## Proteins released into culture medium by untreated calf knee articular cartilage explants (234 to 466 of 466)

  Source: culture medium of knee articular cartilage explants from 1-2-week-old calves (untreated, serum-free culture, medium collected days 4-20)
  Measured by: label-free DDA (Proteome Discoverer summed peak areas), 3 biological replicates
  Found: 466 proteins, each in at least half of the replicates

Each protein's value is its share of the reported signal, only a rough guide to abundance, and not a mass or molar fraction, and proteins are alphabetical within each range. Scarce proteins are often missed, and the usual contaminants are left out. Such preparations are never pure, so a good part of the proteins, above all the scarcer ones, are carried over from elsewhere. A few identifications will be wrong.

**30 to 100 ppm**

| gene name | protein |
| --- | --- |
| ADAMTSL4 | ADAMTS like 4 |
| AK1 | Adenylate kinase isoenzyme 1 |
| ANG2 | ANG2 protein |
| ANP32A | Acidic leucine-rich nuclear phosphoprotein 32 family member A |
| ANXA1 | Annexin |
| ARHGDIA | Rho GDP-dissociation inhibitor 1 |
| BMP1 | Metalloendopeptidase |
| C1S | Complement C1s subcomponent |
| C3 | Complement C3 |
| CCL16 | C-C motif chemokine |
| CD9 | CD9 antigen |
| CFB | Complement factor B |
| CFI | Complement factor I |
| CFL1 | Cofilin-1 |
| CLTA | Clathrin light chain A |
| CNPY2 | Canopy 2 homolog (Zebrafish) |
| CPXM1 | CPXM1 protein |
| CYR61 | Cysteine rich angiogenic inducer 61 |
| DDAH1 | N(G),N(G)-dimethylarginine dimethylaminohydrolase 1 |
| ECM1 | ECM1 protein |
| EIF4A2 | Eukaryotic initiation factor 4A-II |
| EIF5A | Eukaryotic translation initiation factor 5A-1 |
| ELN | Elastin |
| ERP29 | Endoplasmic reticulum resident protein 29 |
| ERP44 | Endoplasmic reticulum resident protein 44 |
| F1MKS3 | Uncharacterized protein |
| F6QEL0 | Cystatin |
| FBLN1 | Fibulin-1 |
| FBN1 | Fibrillin-1 |
| FKBP10 | Peptidyl-prolyl cis-trans isomerase FKBP10 |
| FKBP9 | Peptidyl-prolyl cis-trans isomerase FKBP9 |
| FSCN1 | Fascin |
| GDI1 | Rab GDP dissociation inhibitor alpha |
| GLG1 | Golgi glycoprotein 1 |
| GRN | Granulin precursor |
| GSTM2 | Uncharacterized protein |
| H1-3 | Histone H1.3 |
| HAPLN3 | Hyaluronan and proteoglycan link protein 3 |
| HIST1H2AC | Histone H2A |
| HNRNPD | HNRNPD protein |
| HNRNPK | Heterogeneous nuclear ribonucleoprotein K |
| HSPE1 | 10 kDa heat shock protein, mitochondrial |
| LASP1 | LIM and SH3 domain protein 1 |
| LCN2 | Lipocalin 2 |
| LGALS1 | Galectin-1 |
| LOC100847724 | Uncharacterized protein |
| LOC786929 | Large ribosomal subunit protein uL11 |
| LOC788457 | Uncharacterized protein |
| LRP1 | LDL receptor related protein 1 |
| LTBP1 | Uncharacterized protein |
| ME1 | Malic enzyme |
| MYDGF | Myeloid-derived growth factor |
| MYL6 | Myosin light polypeptide 6 |
| NAGA | Alpha-N-acetylgalactosaminidase |
| NPC2 | NPC intracellular cholesterol transporter 2 |
| NUCKS1 | Nuclear ubiquitous casein and cyclin-dependent kinase substrate 1 |
| P4HA2 | Prolyl 4-hydroxylase subunit alpha 2 |
| PGM3 | Phosphoacetylglucosamine mutase |
| PLAUR | Urokinase plasminogen activator surface receptor |
| PLCD1 | 1-phosphatidylinositol 4,5-bisphosphate phosphodiesterase delta-1 |
| PPIA | Peptidyl-prolyl cis-trans isomerase A |
| PRDX2 | Peroxiredoxin-2 |
| PTX3 | Pentraxin-related protein PTX3 |
| RBMX | RNA-binding motif protein, X chromosome |
| RPL10A | Large ribosomal subunit protein uL1 |
| RPS21 | Small ribosomal subunit protein eS21 |
| RPS28 | Small ribosomal subunit protein eS28 |
| RUSC1 | Uncharacterized protein |
| S100A4 | Protein S100-A4 |
| SAA3 | Serum amyloid A-3 protein |
| SCIN | Scinderin |
| SDF4 | 45 kDa calcium-binding protein |
| SRSF1 | Serine/arginine-rich splicing factor 1 |
| ST13 | Heat shock 70kD protein binding protein |
| TNFRSF11B | Tumor necrosis factor receptor superfamily member 11B |
| TUBA1D | Tubulin alpha-1D chain |
| TXNDC5 | Thioredoxin domain containing 5 |
| UBA1 | Ubiquitin-like modifier-activating enzyme 1 |
| UBE2N | Ubiquitin-conjugating enzyme E2 N |
| YBX1 | Nuclease-sensitive element-binding protein 1 |
| YWHAG | 14-3-3 protein gamma |

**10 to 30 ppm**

| gene name | protein |
| --- | --- |
| ACTR3 | Actin-related protein 3 |
| ADH5 | Alcohol dehydrogenase class-3 |
| ALDH9A1 | 4-trimethylaminobutyraldehyde dehydrogenase |
| ANXA5 | Annexin |
| ANXA6 | Annexin A6 |
| APOD | Apolipoprotein D |
| ARCN1 | Coatomer subunit delta |
| ARF1 | ADP-ribosylation factor 1 |
| B4GALT4 | UDP-Gal:betaGlcNAc beta 1,4-galactosyltransferase, polypeptide 4 |
| BLVRB | Flavin reductase (NADPH) |
| C1QTNF3 | C1QTNF3 protein |
| CAPG | Macrophage-capping protein |
| CAPZB | F-actin-capping protein subunit beta |
| CCDC80 | CCDC80 protein |
| CDC37 | Hsp90 co-chaperone Cdc37 |
| CNPY4 | Protein canopy homolog 4 |
| COPE | Coatomer subunit epsilon |
| CRYZ | Zeta-crystallin |
| CSGALNACT1 | Hexosyltransferase |
| DDX39B | Spliceosome RNA helicase DDX39B |
| EEF1D | Elongation factor 1-delta |
| EEF1G | Elongation factor 1-gamma |
| EFEMP1 | EGF-containing fibulin-like extracellular matrix protein 1 |
| EGFR | Receptor protein-tyrosine kinase |
| EIF4B | Eukaryotic translation initiation factor 4B |
| ERO1A | ERO1-like protein alpha |
| FAM114A1 | Protein FAM114A2 |
| FKBP4 | Peptidylprolyl isomerase |
| FUBP1 | Uncharacterized protein |
| GLOD4 | Glyoxalase domain containing 4 |
| GOT2 | Aspartate aminotransferase, mitochondrial |
| H2AZ1 | Histone H2A.Z |
| HNRNPA3 | Uncharacterized protein |
| HNRNPAB | Heterogeneous nuclear ribonucleoprotein A/B |
| HSP90AB1 | Heat shock protein HSP 90-beta |
| INHBA | Inhibin beta A chain |
| LANCL1 | Glutathione S-transferase LANCL1 |
| LAP3 | Cytosol aminopeptidase |
| LMNB1 | Uncharacterized protein |
| LMNB2 | Uncharacterized protein |
| LOC100848085 | Matrix metalloproteinase |
| LOC540799 | Uncharacterized protein |
| LOC781603 | Profilin |
| LTBP3 | Latent transforming growth factor beta binding protein 3 |
| MAN1A1 | alpha-1,2-Mannosidase |
| MAP4 | Microtubule-associated protein |
| NPTX2 | Neuronal pentraxin 2 |
| NT5E | 5'-nucleotidase |
| NUDC | Nuclear migration protein nudC |
| OLFML3 | Olfactomedin-like protein 3 |
| P4HA1 | Prolyl 4-hydroxylase subunit alpha-1 |
| PCMT1 | Protein-L-isoaspartate O-methyltransferase |
| PCOLCE2 | Procollagen C-endopeptidase enhancer 2 |
| PGD | 6-phosphogluconate dehydrogenase, decarboxylating |
| PLOD3 | Procollagen-lysine,2-oxoglutarate 5-dioxygenase 3 |
| PNP | Purine nucleoside phosphorylase |
| PRDX6 | Peroxiredoxin-6 |
| PSAP | Prosaposin |
| PTMA | Prothymosin alpha |
| PYGL | Glycogen phosphorylase, liver form |
| RAD23B | UV excision repair protein RAD23 homolog B |
| RDX | Radixin |
| RPLP0 | 60S acidic ribosomal protein P0 |
| RPS12 | Small ribosomal subunit protein eS12 |
| RPS18 | Small ribosomal subunit protein uS13 |
| RPS20 | Small ribosomal subunit protein uS10 |
| RPSA | Small ribosomal subunit protein uS2 |
| SCUBE3 | Signal peptide, CUB domain and EGF like domain containing 3 |
| SEC23A | Protein transport protein Sec23A |
| SERPINE1 | Plasminogen activator inhibitor 1 |
| SFPQ | Splicing factor proline and glutamine rich |
| SOD2 | Superoxide dismutase [Mn], mitochondrial |
| SRPX2 | Sushi repeat-containing protein SRPX2 |
| TGFB2 | Transforming growth factor beta-2 proprotein |
| THBS3 | Thrombospondin 3 |
| TMA7 | Translation machinery-associated protein 7 |
| TNFRSF6B | TNF receptor superfamily member 6b |
| TPM3 | Tropomyosin alpha-3 chain |
| TPM4 | LOC535277 protein |
| VCAM1 | Vascular cell adhesion molecule-1 7D variant |

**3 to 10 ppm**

| gene | protein name |
| --- | --- |
| AHCY | Adenosylhomocysteinase |
| APEX1 | DNA-(apurinic or apyrimidinic site) lyase |
| ATP5A1 | ATP synthase subunit alpha |
| CAPN2 | Calpain-2 catalytic subunit |
| CD44 | CD44 antigen |
| CFDP2 | Craniofacial development protein 2 |
| CFP | Complement factor properdin |
| CNBP | CCHC-type zinc finger nucleic acid binding protein |
| EEF1B | Elongation factor 1-beta |
| ESM1 | ESM1 protein |
| FBLN2 | Fibulin 2 |
| FBN2 | Fibrillin 2 |
| FHL1 | Four and a half LIM domains 1 |
| GDF6 | Growth/differentiation factor 6 |
| GFAP | Glial fibrillary acidic protein |
| GOT1 | Aspartate aminotransferase, cytoplasmic |
| IGFBP3 | Insulin-like growth factor-binding protein 3 |
| KHSRP | KH-type splicing regulatory protein |
| LAMC1 | Laminin subunit gamma 1 |
| LGMN | Legumain |
| METRNL | Meteorin like, glial cell differentiation regulator |
| MMP13 | Matrix metalloproteinase |
| MMP9 | Matrix metalloproteinase |
| NOV | Nephroblastoma overexpressed |
| NPTX1 | Neuronal pentraxin 1 |
| OAT | Ornithine aminotransferase, mitochondrial |
| PCBP1 | Poly(rC)-binding protein 1 |
| PENK | Proenkephalin-A |
| PHGDH | D-3-phosphoglycerate dehydrogenase |
| PSMB4 | Proteasome subunit beta type-4 |
| PSMB5 | Proteasome subunit beta type-5 |
| PSMB6 | Proteasome subunit beta type-6 |
| RAB15 | Ras-related protein Rab-15 |
| RAN | GTP-binding nuclear protein Ran |
| S100A2 | Protein S100-A2 |
| SEC22B | SEC22 homolog B, vesicle trafficking protein (gene/pseudogene) |
| SERBP1 | SERPINE1 mRNA binding protein 1 |
| SNX12 | SNX12 protein |
| SPOCK1 | SPARC (osteonectin), cwcv and kazal like domains proteoglycan 1 |
| TARS1 | Threonine--tRNA ligase 1, cytoplasmic |
| TPD52L2 | Tumor protein D52 like 2 |
| TUBB4B | Tubulin beta-4B chain |
| VCP | Transitional endoplasmic reticulum ATPase |
| YWHAH | 14-3-3 protein eta |

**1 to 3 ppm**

| symbol | name |
| --- | --- |
| ACAT2 | Acetyl-CoA acetyltransferase 2 |
| ARFGAP3 | ADP-ribosylation factor GTPase-activating protein 3 |
| C1R | Complement component 1, r subcomponent |
| CCL5 | C-C motif chemokine 5 |
| CD14 | Monocyte differentiation antigen CD14 |
| CDA | Cytidine deaminase |
| COPA | Coatomer subunit alpha |
| COPB2 | Coatomer subunit beta' |
| FLNC | Filamin C |
| HIST2H2AB | Histone H2A |
| HMGCS1 | 3-hydroxy-3-methylglutaryl coenzyme A synthase |
| HNRPDL | Heterogeneous nuclear ribonucleoprotein D like |
| LTA4H | Leukotriene A-4 hydrolase |
| MARCKS | Myristoylated alanine-rich C-kinase substrate |
| NASP | Nuclear autoantigenic sperm protein |
| ORM1 | Alpha-1-acid glycoprotein |
| PGM2 | PGM2 protein |
| RACK1 | Small ribosomal subunit protein RACK1 |
| RNH1 | Ribonuclease inhibitor |
| SAFB | Uncharacterized protein |
| SDC4 | Syndecan |
| SF3B2 | Splicing factor 3b subunit 2 |

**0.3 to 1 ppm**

| gene name | name |
| --- | --- |
| ALDH2 | Aldehyde dehydrogenase, mitochondrial |
| M-SAA3.2 | Serum amyloid A protein |
| NUMA1 | Uncharacterized protein |
| SF3B1 | Splicing factor 3b subunit 1 |
| STIP1 | Stress-induced-phosphoprotein 1 |
| VCL | Vinculin |